Title: Q61649 – Alpha-globin mRNA in Mus musculus

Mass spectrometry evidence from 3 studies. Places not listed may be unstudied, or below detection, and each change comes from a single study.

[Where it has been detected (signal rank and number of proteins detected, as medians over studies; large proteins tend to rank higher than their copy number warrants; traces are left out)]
• thalamus  #2800 of 8800 (1 study)
• anterior presomitic mesoderm  #3500 of 7800 (1 study)
• somites  #4500 of 7800 (1 study)

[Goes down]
• liver-specific Uox knockout vs control [kidney of mice with hepatocyte-specific Uox deletion and control mice]: 2.1× (n=6)